## Fe-S assembly protein IscX (PA14_14810) in Pseudomonas aeruginosa

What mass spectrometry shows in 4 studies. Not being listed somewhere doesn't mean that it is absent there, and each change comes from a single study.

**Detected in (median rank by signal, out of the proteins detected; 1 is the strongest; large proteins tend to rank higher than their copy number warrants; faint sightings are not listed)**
* cultured cells | #1700 of 2400 (3 studies, 1200 to 2200)

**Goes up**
* nutrient-replete growth vs 48 h nitrogen starvation [Pseudomonas aeruginosa UCBPP-PA14 cells in MOPS minimal medium]: 1.9-fold (n=4)
* 3 h vs 1 h of growth [Pseudomonas aeruginosa PA14 liquid cultures]: 4.3-fold (n=4)